== Protein content of Renca renal carcinoma tumors grown in syngeneic mice [1-212 of 10181] ==

Renca is a mouse renal adenocarcinoma cell line that is grown as tumors in immunocompetent mice of the same strain, a common model for testing immunotherapies. Whole tumors were lysed and their proteins measured by label-free data-independent mass spectrometry. The tissue includes host stroma, vessels and immune cells as well as tumor cells.

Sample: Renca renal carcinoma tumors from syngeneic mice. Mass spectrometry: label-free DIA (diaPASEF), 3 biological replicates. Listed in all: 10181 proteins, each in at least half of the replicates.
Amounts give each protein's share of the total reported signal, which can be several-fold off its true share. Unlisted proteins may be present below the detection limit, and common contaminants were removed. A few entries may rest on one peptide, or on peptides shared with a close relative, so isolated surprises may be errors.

Hspa1b (Heat shock 70 kDa protein 1B): 17000 ppm; Alb (Albumin): 13000 ppm; Acta2 (Actin, aortic smooth muscle): 12000 ppm; H4c1 (Histone H4): 11000 ppm; Gapdh (Glyceraldehyde-3-phosphate dehydrogenase): 7200 ppm; Anxa5 (Annexin A5): 6700 ppm; Rps27a (Ubiquitin-ribosomal protein eS31 fusion protein): 6200 ppm; Mdh2 (Malate dehydrogenase, mitochondrial): 5900 ppm; Hist1h2af (Histone H2A type 1-F): 5600 ppm; Hbb-b1 (Hemoglobin subunit beta-1): 5600 ppm; Lgals1 (Galectin-1): 5400 ppm; Hba (Hemoglobin subunit alpha): 5400 ppm; Tubb4b (Tubulin beta-4B chain): 5200 ppm; Actb (Actin, cytoplasmic 1): 5100 ppm; Pdia3 (Protein disulfide-isomerase A3): 5000 ppm; Vim (Vimentin): 4900 ppm.
Mif (Macrophage migration inhibitory factor): 4900 ppm; Tuba1b (Tubulin alpha-1B chain): 4200 ppm; Pkm (Pyruvate kinase PKM): 4000 ppm; Atp5f1b (ATP synthase F(1) complex catalytic subunit beta, mitochondrial): 3800 ppm; Hsp90b1 (Endoplasmin): 3800 ppm; S100a6 (Protein S100-A6): 3800 ppm; Ldha (L-lactate dehydrogenase A chain): 3600 ppm; H3c2 (Histone H3.2): 3600 ppm; Anxa2 (Annexin A2): 3500 ppm; Eef1a1 (Elongation factor 1-alpha 1): 3500 ppm; Hspa8 (Heat shock cognate 71 kDa protein): 3300 ppm; Krt8 (Keratin, type II cytoskeletal 8): 3200 ppm; Hsp90ab1 (Heat shock protein HSP 90-beta): 3200 ppm; Slc25a3 (Solute carrier family 25 member 3): 3000 ppm; Calr (Calreticulin): 3000 ppm; Anxa1 (Annexin A1): 3000 ppm.
Aldoa (Fructose-bisphosphate aldolase A): 2900 ppm; Phgdh (D-3-phosphoglycerate dehydrogenase): 2900 ppm; Hspa5 (Endoplasmic reticulum chaperone BiP): 2800 ppm; Rpl4 (Large ribosomal subunit protein uL4): 2800 ppm; P4hb (Protein disulfide-isomerase): 2700 ppm; Atp5f1a (ATP synthase F(1) complex subunit alpha, mitochondrial): 2600 ppm; Tkt (Transketolase): 2600 ppm; Pgk1 (Phosphoglycerate kinase 1): 2600 ppm; Hspa9 (Stress-70 protein, mitochondrial): 2600 ppm; Tubb2a (Tubulin beta-2A chain): 2500 ppm; Eef2 (Elongation factor 2): 2500 ppm; Anxa3 (Annexin A3): 2400 ppm; Vdac2 (Non-selective voltage-gated ion channel VDAC2): 2400 ppm; Krt18 (Keratin, type I cytoskeletal 18): 2400 ppm; Ppia (Peptidyl-prolyl cis-trans isomerase A): 2400 ppm; Ftl1 (Ferritin light chain 1): 2300 ppm.
Cpne8 (Copine-8): 2300 ppm; Pdia6 (Protein disulfide-isomerase A6): 2200 ppm; Ywhab (14-3-3 protein beta/alpha): 2200 ppm; Cfl1 (Cofilin-1): 2200 ppm; Hspe1 (10 kDa heat shock protein, mitochondrial): 2200 ppm; Got2 (Aspartate aminotransferase, mitochondrial): 2100 ppm; Rack1 (Small ribosomal subunit protein RACK1): 2100 ppm; Hnrnpk (Heterogeneous nuclear ribonucleoprotein K): 2000 ppm; Maoa (Amine oxidase [flavin-containing] A): 2000 ppm; Rdx (Radixin): 2000 ppm; Tf (Serotransferrin): 2000 ppm; Tpi1 (Triosephosphate isomerase): 1900 ppm; Rps9 (Small ribosomal subunit protein uS4): 1900 ppm; Capg (Macrophage-capping protein): 1800 ppm; Hsp90aa1 (Heat shock protein HSP 90-alpha): 1800 ppm; Idh1 (Isocitrate dehydrogenase [NADP] cytoplasmic): 1800 ppm.
Tpm3 (Tropomyosin alpha-3 chain): 1800 ppm; Aldh2 (Aldehyde dehydrogenase, mitochondrial): 1800 ppm; Rps6 (Small ribosomal subunit protein eS6): 1800 ppm; Cs (Citrate synthase, mitochondrial): 1800 ppm; Phb1 (Prohibitin 1): 1700 ppm; Myl6 (Myosin light polypeptide 6): 1700 ppm; Rpl18 (Large ribosomal subunit protein eL18): 1700 ppm; Hnrnpa3 (Heterogeneous nuclear ribonucleoprotein A3): 1700 ppm; Arhgdia (Rho GDP-dissociation inhibitor 1): 1700 ppm; Ywhaq (14-3-3 protein theta): 1700 ppm; Actn1 (Alpha-actinin-1): 1700 ppm; Aco2 (Aconitate hydratase, mitochondrial): 1700 ppm; Ero1a (ERO1-like protein alpha): 1700 ppm; Rab7a (Ras-related protein Rab-7a): 1700 ppm; Hnrnpu (Heterogeneous nuclear ribonucleoprotein U): 1700 ppm; Kif5b (Kinesin-1 heavy chain): 1700 ppm.
H2bc7 (Histone H2B type 1-F/J/L): 1600 ppm; Hspd1 (60 kDa heat shock protein, mitochondrial): 1600 ppm; Rpl30 (Large ribosomal subunit protein eL30): 1600 ppm; Vat1 (Synaptic vesicle membrane protein VAT-1 homolog): 1600 ppm; Rplp0 (Large ribosomal subunit protein uL10): 1600 ppm; H2-D1 (H-2 class I histocompatibility antigen, D-D alpha chain): 1600 ppm; Cltc (Clathrin heavy chain 1): 1600 ppm; Pcbp1 (Poly(rC)-binding protein 1): 1600 ppm; Slc25a5 (ADP/ATP translocase 2): 1600 ppm; Cox4i1 (Cytochrome c oxidase subunit 4 isoform 1, mitochondrial): 1600 ppm; Rpl7 (Large ribosomal subunit protein uL30): 1600 ppm; Ddost (Dolichyl-diphosphooligosaccharide--protein glycosyltransferase 48 kDa subunit): 1600 ppm; Nme2 (Nucleoside diphosphate kinase B): 1600 ppm; Tagln2 (Transgelin-2): 1500 ppm; Rps8 (Small ribosomal subunit protein eS8): 1500 ppm; Phb2 (Prohibitin-2): 1500 ppm.
Pcbp2 (Poly(rC)-binding protein 2): 1500 ppm; Rps3 (Small ribosomal subunit protein uS3): 1500 ppm; Ywhaz (14-3-3 protein zeta/delta): 1500 ppm; Rpl8 (Large ribosomal subunit protein uL2): 1500 ppm; Lmna (Prelamin-A/C): 1500 ppm; Rplp2 (Large ribosomal subunit protein P2): 1400 ppm; Pfn1 (Profilin-1): 1400 ppm; Ran (GTP-binding nuclear protein Ran): 1400 ppm; Rpsa (Small ribosomal subunit protein uS2): 1400 ppm; Hnrnpa2b1 (Heterogeneous nuclear ribonucleoproteins A2/B1): 1400 ppm; Gnb1 (Guanine nucleotide-binding protein G(I)/G(S)/G(T) subunit beta-1): 1400 ppm; Myh9 (Myosin-9): 1400 ppm; Anxa4 (Annexin A4): 1400 ppm; Lrrc59 (Leucine-rich repeat-containing protein 59): 1400 ppm; Ugt1a7 (UDP-glucuronosyltransferase 1A7): 1400 ppm; Myl6b (Myosin light chain 6B): 1300 ppm.
Txn (Thioredoxin): 1300 ppm; Myl12b (Myosin regulatory light chain 12B): 1300 ppm; Rpl11 (Large ribosomal subunit protein uL5): 1300 ppm; Rtn4 (Reticulon-4): 1300 ppm; Pgam1 (Phosphoglycerate mutase 1): 1300 ppm; Pabpc1 (Polyadenylate-binding protein 1): 1300 ppm; Eno1 (Alpha-enolase): 1300 ppm; Ncl (Nucleolin): 1300 ppm; Rpl31 (Large ribosomal subunit protein eL31): 1300 ppm; Atp1a1 (Sodium/potassium-transporting ATPase subunit alpha-1): 1200 ppm; Ganab (Neutral alpha-glucosidase AB): 1200 ppm; Rpl27a (Large ribosomal subunit protein uL15): 1200 ppm; Ppib (Peptidyl-prolyl cis-trans isomerase B): 1200 ppm; Rps25 (Small ribosomal subunit protein eS25): 1200 ppm; Pebp1 (Phosphatidylethanolamine-binding protein 1): 1200 ppm; Mtco2 (Cytochrome c oxidase subunit 2): 1200 ppm.
Vdac3 (Non-selective voltage-gated ion channel VDAC3): 1200 ppm; Serpina1b (Alpha-1-antitrypsin 1-2): 1200 ppm; Anxa11 (Annexin A11): 1200 ppm; Atp1a2 (Sodium/potassium-transporting ATPase subunit alpha-2): 1200 ppm; Rpl6 (Large ribosomal subunit protein eL6): 1200 ppm; Rpn1 (Dolichyl-diphosphooligosaccharide--protein glycosyltransferase subunit 1): 1200 ppm; Eif4a1 (Eukaryotic initiation factor 4A-I): 1200 ppm; Fth1 (Ferritin heavy chain): 1200 ppm; Hnrnph1 (Heterogeneous nuclear ribonucleoprotein H): 1200 ppm; Slc3a2 (Amino acid transporter heavy chain SLC3A2): 1200 ppm; Acadl (Long-chain specific acyl-CoA dehydrogenase, mitochondrial): 1200 ppm; Apoa1 (Apolipoprotein A-I): 1200 ppm; Rps16 (Small ribosomal subunit protein uS9): 1200 ppm; Prdx1 (Peroxiredoxin-1): 1100 ppm; Rpl10 (Large ribosomal subunit protein uL16): 1100 ppm; Rpl13 (Large ribosomal subunit protein eL13): 1100 ppm.
Rpl18a (Large ribosomal subunit protein eL20): 1100 ppm; Rpn2 (Dolichyl-diphosphooligosaccharide--protein glycosyltransferase subunit 2): 1100 ppm; Rpl14 (Large ribosomal subunit protein eL14): 1100 ppm; Shmt2 (Serine hydroxymethyltransferase, mitochondrial): 1100 ppm; Vcp (Transitional endoplasmic reticulum ATPase): 1100 ppm; Tbr1 (T-box brain protein 1): 1100 ppm; Rps12 (Small ribosomal subunit protein eS12): 1100 ppm; Vdac1 (Non-selective voltage-gated ion channel VDAC1): 1100 ppm; Rps3a (Small ribosomal subunit protein eS1): 1100 ppm; Srsf1 (Serine/arginine-rich splicing factor 1): 1100 ppm; Dad1 (Dolichyl-diphosphooligosaccharide--protein glycosyltransferase subunit DAD1): 1100 ppm; Anxa6 (Annexin A6): 1100 ppm; Rpl13a (Large ribosomal subunit protein uL13): 1100 ppm; Atp5f1d (ATP synthase F(1) complex subunit delta, mitochondrial): 1100 ppm; Hspb1 (Heat shock protein beta-1): 1100 ppm; Arpc4 (Actin-related protein 2/3 complex subunit 4): 1100 ppm.
Ptbp1 (Polypyrimidine tract-binding protein 1): 1000 ppm; Rpl23a (Large ribosomal subunit protein uL23): 1000 ppm; Rbmxl1 (RNA binding motif protein, X-linked-like-1): 1000 ppm; Uap1l1 (UDP-N-acetylhexosamine pyrophosphorylase-like protein 1): 1000 ppm; S100a10 (Protein S100-A10): 1000 ppm; Arf1 (ADP-ribosylation factor 1): 1000 ppm; Gsn (Gelsolin): 1000 ppm; Rps18 (Small ribosomal subunit protein uS13): 1000 ppm; Ddx17 (Probable ATP-dependent RNA helicase DDX17): 1000 ppm; Echs1 (Enoyl-CoA hydratase, mitochondrial): 1000 ppm; Rpl28 (Large ribosomal subunit protein eL28): 1000 ppm; Slc25a4 (ADP/ATP translocase 1): 1000 ppm; Serpinh1 (Serpin H1): 990 ppm; Rnh1 (Ribonuclease inhibitor): 990 ppm; Akr1b1 (Aldo-keto reductase family 1 member B1): 990 ppm; Idh2 (Isocitrate dehydrogenase [NADP], mitochondrial): 970 ppm.
Rpl19 (Large ribosomal subunit protein eL19): 970 ppm; Sars1 (Serine--tRNA ligase, cytoplasmic): 970 ppm; Ywhae (14-3-3 protein epsilon): 960 ppm; Rpl7a (Large ribosomal subunit protein eL8): 960 ppm; Mdh1 (Malate dehydrogenase, cytoplasmic): 950 ppm; Uggt1 (UDP-glucose:glycoprotein glucosyltransferase 1): 950 ppm; Hnrnpab (Heterogeneous nuclear ribonucleoprotein A/B): 940 ppm; Lcp1 (Plastin-2): 940 ppm; Eef1d (Elongation factor 1-delta): 940 ppm; Lonp1 (Lon protease homolog, mitochondrial): 940 ppm; Actr3 (Actin-related protein 3): 930 ppm; Rpl15 (Large ribosomal subunit protein eL15): 930 ppm; Hnrnpc (Heterogeneous nuclear ribonucleoproteins C1/C2): 930 ppm; Cct3 (T-complex protein 1 subunit gamma): 920 ppm; Eef1g (Elongation factor 1-gamma): 920 ppm; Cox5a (Cytochrome c oxidase subunit 5A, mitochondrial): 920 ppm.
Gstp1 (Glutathione S-transferase P 1): 920 ppm; Atp5pd (ATP synthase peripheral stalk subunit d, mitochondrial): 910 ppm; Hm13 (Signal peptide peptidase): 910 ppm; H1-3 (Histone H1.3): 910 ppm; Prdx5 (Peroxiredoxin-5, mitochondrial): 900 ppm; Cep112 (Centrosomal protein of 112 kDa): 900 ppm; Por (NADPH--cytochrome P450 reductase): 900 ppm; Etfb (Electron transfer flavoprotein subunit beta): 900 ppm; Gpi (Glucose-6-phosphate isomerase): 890 ppm; Acot1 (Acyl-coenzyme A thioesterase 1): 890 ppm; Uqcrc1 (Cytochrome b-c1 complex subunit 1, mitochondrial): 880 ppm; Gnai2 (Guanine nucleotide-binding protein G(i) subunit alpha-2): 880 ppm; Mthfd1l (Monofunctional C1-tetrahydrofolate synthase, mitochondrial): 860 ppm; Aars1 (Alanine--tRNA ligase, cytoplasmic): 860 ppm; Vars1 (Valine--tRNA ligase): 860 ppm; Msn (Moesin): 850 ppm.
Tars1 (Threonine--tRNA ligase 1, cytoplasmic): 850 ppm; Tubb5 (Tubulin beta-5 chain): 850 ppm; Pcna (Proliferating cell nuclear antigen): 840 ppm; Tapbp (Tapasin): 840 ppm.

The epithelial keratins 8 and 18 are among the most abundant proteins, consistent with the carcinoma origin, alongside heat shock proteins, glycolytic enzymes and mitochondrial ATP synthase. Albumin and hemoglobin rank near the top, reflecting blood within the tumor.